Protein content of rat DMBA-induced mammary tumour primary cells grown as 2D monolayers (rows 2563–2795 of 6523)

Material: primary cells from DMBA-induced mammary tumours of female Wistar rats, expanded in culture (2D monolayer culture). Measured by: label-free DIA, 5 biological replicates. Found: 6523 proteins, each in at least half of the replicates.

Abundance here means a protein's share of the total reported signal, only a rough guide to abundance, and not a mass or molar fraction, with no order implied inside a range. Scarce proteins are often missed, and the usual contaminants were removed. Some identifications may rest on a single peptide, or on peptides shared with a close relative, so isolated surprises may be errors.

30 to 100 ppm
Abhd12
Abhd16a
AC139642.2
Adcy5/Adcy6
Add3
Adprh
Afap1
Aifm2
Antxr1
Ap3m1
Atp6ap1
Atp6v1f
Babam2
Bag5
Bcat2
Bdh2
Bsdc1
Bst1
Bud31
C1qtnf5
Camk2g
Cdk5
Cdk6
Cdk9
Cnot3
Cnp
Col8a1
Commd7
Commd9
Coro7
Cpd
Cpped1
Creld1
Cspg4
Ctcf
Cwc27
Dbt
Ddx23
Dera
Dhodh
Dnaja3
Dnaja4
Dnm3
Duox1/Duox2
Dut
Ebag9
Elmo2
Elp3
Elp6
Emc10
Emc3
Eml4
ENSRNOG00000063783
ENSRNOG00000066004
ENSRNOG00000069480
Entpd6
Epb41l3
Ergic3
Ext2
Fabp3
Fads1
Fam50a
Foxred1
Galnt7
Gamt
Gcc2
Gclc
Gcsh
GLTP
Gmppa
Gmpr2
Gna11
Gnaq
Golm2
Gpaa1
Gpr162
Gtf2b
Hip1
Hltf
Hmgb3
Hmox2
Hnrnpll
Hook3
Huwe1
Ifi30
Igfbp6
Igsf8
Il33
Ilf2
Impdh1
Ipo11-ps1
Jagn1
Klhdc4
Kras/Hras
Lamtor5
Larp7
Lclat1
LOC108351606
LOC690000
Lpar1
Lrrfip2
Lsm14a
Lzic
Man1a1
Map1s
Map2k2
Mboat7
Mcu
Memo1
Mgat1
Mitf
Mon2
Mov10
Mrpl1
Mrpl18
Mrpl32
Mrpl39
Mrpl40
Mrpl9
Mrps18b
Mta2
Nae1
Ndufa8
Ndufb3
Ndufb7
Ndufs6
Nemf
Nfix
Nfs1
Nmral1
Notch2
Nr3c1
Nt5c3b
Nudt2
Nup133
Nup155
Nup50
Otud6b
Pabpn1l
Pc
Pcyt2
Pde12
Pdhx
Pdxp
Pgk2
Pi4k2b
Pld1
Plpp3
Pmpca
Pnpla8
Polr1a
Pop1
Ppa2
Ppil4
Ppme1
Ppp1r7
Ppp2r5c
Pqbp1
Prepl
Prkci
Prps2
Psmb5
Ptcd3
Pum1
Pvr
Q642A4 UPF0598 protein C8orf82 homolog
Qng1
Rabepk
Rae1
Ralb
Rbbp4
Rdh11
Rheb
Rig1
Rmdn3
Rnaseh2a
Rnmt
Rpa2
Rpp30
RT1-CE1
Sardh
Sart3
Scamp4
Sec16a
Slc1a4
Slc27a1
Slc8a1
Smyd5
Snrpc
Snx27
Specc1
Sppl2a
Sptlc2
Sra1
Srek1
Srsf4
Stam2
Ston1
Strbp/Ilf3
Stxbp5
Suox
Synj2bp
Thbs2
Thumpd1
Timm44
Tmbim6
Tmem214
Tns2
Tpbg
Trip10
Tsr1
Ttc9c
U2surp
Ubac2
Ube2g2
Ube2j1
Ube4b
Ufsp2
Unc119b
Uqcrq
Usp39
Vcpip1
Vps13c
Vrk1
Washc5
Wasl
Wdfy1
Wdr18
Wipf1
Xpo7
Yrdc
Zw10
Zwilch